**NSUN2, tRNA (cytosine(34)-C(5))-methyltransferase in Bos taurus**

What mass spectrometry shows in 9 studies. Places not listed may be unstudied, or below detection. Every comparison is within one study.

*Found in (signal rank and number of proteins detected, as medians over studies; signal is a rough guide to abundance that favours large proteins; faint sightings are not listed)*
• MDBK cells: #510 of 3100 (1 study)
• MDBK cells (Bos taurus with Caprine alphaherpesvirus 1): #540 of 3100 (1 study)
• arcuate nucleus: #1600 of 4300 (1 study)
• granulosa cells: #1800 of 4100 (1 study)
• anterior pituitary: #1700 of 3800 (1 study)
• blastocyst: #1400 of 2300 (1 study)
• testis: #2000 of 4400 (1 study)
• myoblasts: #2400 of 4800 (1 study)
• rumen epithelium: #2000 of 3000 (1 study)
• kidney: #3000 of 5200 (1 study)

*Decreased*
• conventional differentiation medium vs undifferentiated myoblasts in myoblast medium, in primary bovine myoblast lines derived from skeletal muscle and expanded in culture: 1.8x (n=2)